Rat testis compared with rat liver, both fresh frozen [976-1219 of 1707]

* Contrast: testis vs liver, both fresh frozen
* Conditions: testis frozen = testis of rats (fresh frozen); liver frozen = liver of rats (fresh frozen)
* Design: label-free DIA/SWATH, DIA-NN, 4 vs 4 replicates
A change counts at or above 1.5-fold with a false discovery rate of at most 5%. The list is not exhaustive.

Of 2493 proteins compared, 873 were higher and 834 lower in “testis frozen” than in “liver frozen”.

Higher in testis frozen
Symbol	Description	Fold change
Dpp7	Dipeptidyl peptidase 2	2.8×
Pdcd10	Programmed cell death protein 10	2.8×
Septin8	Septin-8	2.8×
Eipr1	EARP and GARP complex-interacting protein 1	2.8×
Aif1	Allograft inflammatory factor 1	2.8×
Hbs1l	HBS1-like protein	2.8×
U2af1l4	Splicing factor U2AF 26 kDa subunit	2.8×
Faf1	FAS-associated factor 1	2.8×
Cops3	COP9 signalosome complex subunit 3	2.8×
Sart1	U4/U6.U5 tri-snRNP-associated protein 1	2.8×
Lrrfip2	Leucine-rich repeat flightless-interacting protein 2	2.8×
Cacybp	Calcyclin-binding protein	2.8×
Gmfb	Glia maturation factor beta	2.8×
Arl8b	ADP-ribosylation factor-like protein 8B	2.8×
Rae1	mRNA export factor	2.8×
Dpy30	Protein dpy-30 homolog	2.8×
Srsf2	Serine/arginine-rich splicing factor 2	2.8×
Dus3l	tRNA-dihydrouridine(47) synthase [NAD(P)(+)]-like	2.8×
Metap2	Methionine aminopeptidase 2	2.8×
Npm1	Nucleophosmin	2.8×
Ilkap	Integrin-linked kinase-associated serine/threonine phosphatase 2C	2.8×
Nudcd2	NudC domain-containing protein 2	2.7×
Crot	Peroxisomal carnitine O-octanoyltransferase	2.7×
Cops8	COP9 signalosome complex subunit 8	2.7×
Hdac1	Histone deacetylase 1	2.7×
Cops4	COP9 signalosome complex subunit 4	2.7×
Gsk3b	Glycogen synthase kinase-3 beta	2.7×
Dnajb6	DnaJ homolog subfamily B member 6	2.7×
Phf5a	PHD finger-like domain-containing protein 5A	2.7×
Ada	Adenosine deaminase	2.7×
Pxn	Paxillin	2.7×
Rbm4b	RNA-binding protein 4B	2.7×
Prrc2a	Protein PRRC2A	2.7×
Gja1	Gap junction alpha-1 protein	2.7×
Smu1	WD40 repeat-containing protein SMU1	2.7×
Lpp	Lipoma-preferred partner homolog	2.7×
Map4	Microtubule-associated protein 4	2.7×
Dnajc10	DnaJ homolog subfamily C member 10	2.7×
Bin2	Bridging integrator 2	2.7×
Elavl1	ELAV-like protein 1	2.7×
Rab3gap1	Rab3 GTPase-activating protein catalytic subunit	2.7×
Hnrnpm	Heterogeneous nuclear ribonucleoprotein M	2.7×
Fam118b	Protein FAM118B	2.7×
Dync2h1	Cytoplasmic dynein 2 heavy chain 1	2.7×
Ufd1	Ubiquitin recognition factor in ER-associated degradation protein 1	2.6×
P20767	Ig lambda-2 chain C region	2.6×
Smarca4	SWI/SNF-related matrix-associated actin-dependent regulator of chromatin subfamily A member 4	2.6×
Gnl1	Guanine nucleotide-binding protein-like 1	2.6×
Wdr5	WD repeat-containing protein 5	2.6×
Tsc22d1	TSC22 domain family protein 1	2.6×
Prpsap2	Phosphoribosyl pyrophosphate synthase-associated protein 2	2.6×
Capza1	F-actin-capping protein subunit alpha-1	2.6×
Rabep2	Rab GTPase-binding effector protein 2	2.6×
Top1mt/Top1	DNA topoisomerase I, mitochondrial	2.6×
Ywhae	14-3-3 protein epsilon	2.6×
Aldh1a7/Aldh1a1	Aldehyde dehydrogenase, cytosolic 1	2.6×
Prpf6	Pre-mRNA-processing factor 6	2.6×
Rbm8a	RNA-binding protein 8A	2.6×
Gtf2i	General transcription factor II-I	2.6×
Clpb	Mitochondrial disaggregase	2.6×
Igg-2a	Ig gamma-2A chain C region	2.6×
Ddx39b	Spliceosome RNA helicase Ddx39b	2.6×
Dynll2	Dynein light chain 2, cytoplasmic	2.6×
Zc3h18	Zinc finger CCCH domain-containing protein 18	2.6×
Stip1	Stress-induced-phosphoprotein 1	2.6×
Nup85	Nuclear pore complex protein Nup85	2.5×
Smarce1	SWI/SNF-related matrix-associated actin-dependent regulator of chromatin subfamily E member 1	2.5×
Tiprl	TIP41-like protein	2.5×
Nudt21	Cleavage and polyadenylation specificity factor subunit 5	2.5×
Ist1	IST1 homolog	2.5×
Eif4e	Eukaryotic translation initiation factor 4E	2.5×
Nutf2	Nuclear transport factor 2	2.5×
Septin2	Septin-2	2.5×
Hnrnpa2b1	Heterogeneous nuclear ribonucleoproteins A2/B1	2.5×
Actl6b	Actin-like protein 6B	2.5×
Snx27	Sorting nexin-27	2.5×
Shtn1	Shootin-1	2.5×
Vcpip1	Deubiquitinating protein VCPIP1	2.5×
Sf3b4	Splicing factor 3B subunit 4	2.5×
Lamtor3	Ragulator complex protein LAMTOR3	2.5×
Rnf40	E3 ubiquitin-protein ligase BRE1B	2.4×
Cds2	Phosphatidate cytidylyltransferase 2	2.4×
Cs	Citrate synthase, mitochondrial	2.4×
Plbd2	Putative phospholipase B-like 2	2.4×
Prkaca/Prkacb	cAMP-dependent protein kinase catalytic subunit alpha	2.4×
Mapk1	Mitogen-activated protein kinase 1	2.4×
Dnaja2	DnaJ homolog subfamily A member 2	2.4×
Eif2b4	Translation initiation factor eIF2B subunit delta	2.4×
Hnrnpk	Heterogeneous nuclear ribonucleoprotein K	2.4×
Puf60	Poly(U)-binding-splicing factor PUF60	2.4×
Park7	Parkinson disease protein 7 homolog	2.4×
Mprip	Myosin phosphatase Rho-interacting protein	2.4×
Trappc3	Trafficking protein particle complex subunit 3	2.4×
Ppm1b	Protein phosphatase 1B	2.4×
Mapk15	Mitogen-activated protein kinase 15	2.4×
Prkar2a	cAMP-dependent protein kinase type II-alpha regulatory subunit	2.4×
Ces1c	Carboxylesterase 1C	2.4×
Serpina3n	Serine protease inhibitor A3N	2.4×
Hikeshi	Protein Hikeshi	2.4×
Smc3	Structural maintenance of chromosomes protein 3	2.4×
Ykt6	Synaptobrevin homolog YKT6	2.4×
Ptpn23	Tyrosine-protein phosphatase non-receptor type 23	2.4×
Ddx25	ATP-dependent RNA helicase DDX25	2.3×
Eloc	Elongin-C	2.3×
Pgam5	Serine/threonine-protein phosphatase PGAM5, mitochondrial	2.3×
Kif5b	Kinesin-1 heavy chain	2.3×
Naa11	N-alpha-acetyltransferase 11	2.3×
Cndp1	Beta-Ala-His dipeptidase	2.3×
Aldh1a1	Aldehyde dehydrogenase 1A1	2.3×
Hnrnpa3	Heterogeneous nuclear ribonucleoprotein A3	2.3×
Ubr4	E3 ubiquitin-protein ligase UBR4	2.3×
Cap1	Adenylyl cyclase-associated protein 1	2.3×
Hnrnpu	Heterogeneous nuclear ribonucleoprotein U	2.3×
Aimp2	Aminoacyl tRNA synthase complex-interacting multifunctional protein 2	2.3×
Magoh	Protein mago nashi homolog	2.3×
Eif2b3	Translation initiation factor eIF2B subunit gamma	2.3×
Pcnp	PEST proteolytic signal-containing nuclear protein	2.3×
Srsf6	Serine/arginine-rich splicing factor 6	2.3×
Abhd6	Monoacylglycerol lipase ABHD6	2.3×
Immt	MICOS complex subunit Mic60	2.3×
Gnai2	Guanine nucleotide-binding protein G(i) subunit alpha-2	2.3×
Pdxp	Chronophin	2.3×
Pa2g4	Proliferation-associated protein 2G4	2.3×

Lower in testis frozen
Gene name	Protein	Fold change
Phb1	Prohibitin 1	3.1×
Stat3	Signal transducer and activator of transcription 3	3.1×
Copg1	Coatomer subunit gamma-1	3.1×
Scrn2	Secernin-2	3.1×
Adh5	Alcohol dehydrogenase class-3	3.1×
Pdlim5	PDZ and LIM domain protein 5	3.1×
Plbd1	Phospholipase B-like 1	3×
Vdac1	Non-selective voltage-gated ion channel VDAC1	3×
Plaat3	Phospholipase A and acyltransferase 3	3×
Ppib	Peptidyl-prolyl cis-trans isomerase B	3×
Cdipt	CDP-diacylglycerol--inositol 3-phosphatidyltransferase	3×
Atp5me	ATP synthase F(0) complex subunit e, mitochondrial	3×
Pdia4	Protein disulfide-isomerase A4	3×
Got1	Aspartate aminotransferase, cytoplasmic	3×
Tpm4	Tropomyosin alpha-4 chain	3×
Mt-atp8	ATP synthase F(0) complex subunit 8	2.9×
Lypla2	Acyl-protein thioesterase 2	2.9×
Ca1	Carbonic anhydrase 1	2.9×
Fcer1g	High affinity immunoglobulin epsilon receptor subunit gamma	2.9×
Iqsec3	IQ motif and SEC7 domain-containing protein 3	2.9×
Macrod1	ADP-ribose glycohydrolase MACROD1	2.9×
Prdx5	Peroxiredoxin-5, mitochondrial	2.9×
Sdha	Succinate dehydrogenase [ubiquinone] flavoprotein subunit, mitochondrial	2.9×
Mvd	Diphosphomevalonate decarboxylase	2.9×
Kyat1	Kynurenine--oxoglutarate transaminase 1	2.9×
Slc25a11	Mitochondrial 2-oxoglutarate/malate carrier protein	2.9×
Cpped1	Serine/threonine-protein phosphatase CPPED1	2.9×
Nampt	Nicotinamide phosphoribosyltransferase	2.8×
Ambp	Protein AMBP	2.8×
Entpd5	Ectonucleoside triphosphate diphosphohydrolase 5	2.8×
Phb2	Prohibitin-2	2.8×
Atp5f1b	ATP synthase F(1) complex catalytic subunit beta, mitochondrial	2.8×
Pgk1	Phosphoglycerate kinase 1	2.8×
Uggt1	UDP-glucose:glycoprotein glucosyltransferase 1	2.8×
G6pdx	Glucose-6-phosphate 1-dehydrogenase	2.8×
C4	Complement C4	2.8×
Atp5f1c	ATP synthase F(1) complex subunit gamma, mitochondrial	2.8×
Atp5pb	ATP synthase peripheral stalk subunit b, mitochondrial	2.7×
Dhcr24	Delta(24)-sterol reductase	2.7×
P3h1	Prolyl 3-hydroxylase 1	2.7×
Coq9	Ubiquinone biosynthesis protein COQ9, mitochondrial	2.7×
Atp5pf	ATP synthase peripheral stalk subunit F6, mitochondrial	2.7×
Txndc15	Thioredoxin domain-containing protein 15	2.7×
B2m	Beta-2-microglobulin	2.7×
Itga1	Integrin alpha-1	2.7×
Yme1l1	ATP-dependent zinc metalloprotease YME1L1	2.7×
Nfia	Nuclear factor 1 A-type	2.7×
Atp5f1a	ATP synthase F(1) complex subunit alpha, mitochondrial	2.7×
Ech1	Delta(3,5)-Delta(2,4)-dienoyl-CoA isomerase, mitochondrial	2.7×
Arf6	ADP-ribosylation factor 6	2.6×
Erap1	Endoplasmic reticulum aminopeptidase 1	2.6×
Apoe	Apolipoprotein E	2.6×
Nat1	Arylamine N-acetyltransferase 1	2.6×
Fads1	Acyl-CoA (8-3)-desaturase	2.6×
Lyn	Tyrosine-protein kinase Lyn	2.6×
Hspe1	10 kDa heat shock protein, mitochondrial	2.6×
Acp2	Lysosomal acid phosphatase	2.6×
Pts	6-pyruvoyl tetrahydrobiopterin synthase	2.6×
Lgals5	Galectin-5	2.6×
Cpq	Carboxypeptidase Q	2.6×
Idh2	Isocitrate dehydrogenase [NADP], mitochondrial	2.6×
Tfam	Transcription factor A, mitochondrial	2.6×
Atp5mf	ATP synthase F(0) complex subunit f, mitochondrial	2.6×
Cnn3	Calponin-3	2.6×
Ptprf	Receptor-type tyrosine-protein phosphatase F	2.6×
Hbb	Hemoglobin subunit beta-1	2.6×
Atp5f1d	ATP synthase F(1) complex subunit delta, mitochondrial	2.6×
Tmem176a	Transmembrane protein 176A	2.6×
Atp5po	ATP synthase peripheral stalk subunit OSCP, mitochondrial	2.6×
Atp5mg	ATP synthase F(0) complex subunit g, mitochondrial	2.6×
Oplah	5-oxoprolinase	2.6×
Jup	Junction plakoglobin	2.6×
Mccc2	Methylcrotonoyl-CoA carboxylase beta chain, mitochondrial	2.5×
Fn1	Fibronectin	2.5×
Mogs	Mannosyl-oligosaccharide glucosidase	2.5×
Nucb2	Nucleobindin-2	2.5×
Fkbp8	Peptidyl-prolyl cis-trans isomerase FKBP8	2.5×
Cyp4f4	Cytochrome P450 4F4	2.5×
Vwa5a	von Willebrand factor A domain-containing protein 5A	2.5×
Atp5pd	ATP synthase peripheral stalk subunit d, mitochondrial	2.5×
Prkaa1	5'-AMP-activated protein kinase catalytic subunit alpha-1	2.5×
Cycs	Cytochrome c, somatic	2.5×
Tmem126a	Transmembrane protein 126A	2.5×
Gamt	Guanidinoacetate N-methyltransferase	2.5×
Rlc-a/Myl12b	Myosin regulatory light chain RLC-A	2.5×
Steap3	Metalloreductase STEAP3	2.4×
Slc25a18	Mitochondrial glutamate carrier 2	2.4×
Lasp1	LIM and SH3 domain protein 1	2.4×
Cpt1a	Carnitine O-palmitoyltransferase 1, liver isoform	2.4×
Prrc1	Protein PRRC1	2.4×
Myo1b	Unconventional myosin-Ib	2.4×
Gclc	Glutamate--cysteine ligase catalytic subunit	2.4×
Fga	Fibrinogen alpha chain	2.4×
Iqcd	Dynein regulatory complex protein 10	2.4×
Gstt2	Glutathione S-transferase theta-2	2.4×
Dnajc3	DnaJ homolog subfamily C member 3	2.4×
RT1-Aw2	Class I histocompatibility antigen, Non-RT1.A alpha-1 chain	2.4×
P16391	RT1 class I histocompatibility antigen, AA alpha chain	2.4×
Hmgcs2	Hydroxymethylglutaryl-CoA synthase, mitochondrial	2.4×
Apoa1	Apolipoprotein A-I	2.4×
Tmed9	Transmembrane emp24 domain-containing protein 9	2.4×
Rbp4	Retinol-binding protein 4	2.4×
Rmdn3	Regulator of microtubule dynamics protein 3	2.4×
Atp5f1e	ATP synthase F(1) complex subunit epsilon, mitochondrial	2.4×
Mtarc2	Mitochondrial amidoxime reducing component 2	2.4×
Nit1	Deaminated glutathione amidase	2.3×
Serpina6	Corticosteroid-binding globulin	2.3×
Txn2	Thioredoxin, mitochondrial	2.3×
Ddost	Dolichyl-diphosphooligosaccharide--protein glycosyltransferase 48 kDa subunit	2.3×
Gsta5	Glutathione S-transferase alpha-5	2.3×
Pdia5	Protein disulfide-isomerase A5	2.3×
Acaca	Acetyl-CoA carboxylase 1	2.3×
Hba1	Hemoglobin subunit alpha-1/2	2.3×
Abcb9	ABC-type oligopeptide transporter ABCB9	2.3×
Calu	Calumenin	2.3×
Sacm1l	Phosphatidylinositol-3-phosphatase SAC1	2.3×
Gphn	Gephyrin	2.3×
Cask	Peripheral plasma membrane protein CASK	2.3×
Rps25	Small ribosomal subunit protein eS25	2.3×
Acat2	Acetyl-CoA acetyltransferase, cytosolic	2.3×
Fgb	Fibrinogen beta chain	2.2×